selA L-seryl-tRNA(Sec) selenium transferase, Pseudomonas aeruginosa [Q9HV01]

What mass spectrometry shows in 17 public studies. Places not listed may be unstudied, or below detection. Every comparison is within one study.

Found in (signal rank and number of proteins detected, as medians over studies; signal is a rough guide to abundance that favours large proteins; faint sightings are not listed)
- cultured cells (Pseudomonas aeruginosa with Pseudomonas phage WCHPA-P1)  #1000 of 3400 (1 study)
- cultured cells  #1100 of 2800 (14 studies, middle half 1000 to 1500)
- cultured cells (Pseudomonas aeruginosa with Pseudomonas phage phiKZ)  #1500 of 3000 (2 studies, 1200 to 1700)
- pellicle biofilm  #1200 of 1800 (1 study)

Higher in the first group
- Pseudomonas aeruginosa cultured in LB medium to early stationary phase; oxaborole-resistant mutant 11 vs wild type: 1.5-fold (n=4)
- Pseudomonas aeruginosa PA14 liquid cultures; 6 h vs 1 h of growth: 1.5-fold (n=4)

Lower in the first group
- Pseudomonas aeruginosa UCBPP-PA14 cells in MOPS minimal medium; nutrient-replete growth vs 48 h nitrogen starvation: 2-fold (n=4)